# Rhodotorula toruloides RHTO_07573 4-aminobutyrate aminotransferase / (S)-3-amino-2-methylpropionate transaminase [M7WYU2]

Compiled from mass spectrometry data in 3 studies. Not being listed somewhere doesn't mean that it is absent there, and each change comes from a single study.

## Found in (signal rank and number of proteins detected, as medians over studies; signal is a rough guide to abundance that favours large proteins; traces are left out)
- cultured cells | no. 900 of 3000 (2 studies, 360 to 1500)

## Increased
- 120 h stationary phase vs 48 h exponential phase [Rhodotorula toruloides cells grown on xylose in batch bioreactors]: 2.1-fold (n=3)
- 168 h late stationary phase vs 48 h exponential phase [Rhodotorula toruloides cells grown on xylose in batch bioreactors]: 2-fold (n=3)
- xylose vs glucose as carbon source, exponential phase [Rhodotorula toruloides CCT 7815 cells grown in batch bioreactors in chemically defined mineral medium]: 5.9-fold (n=2)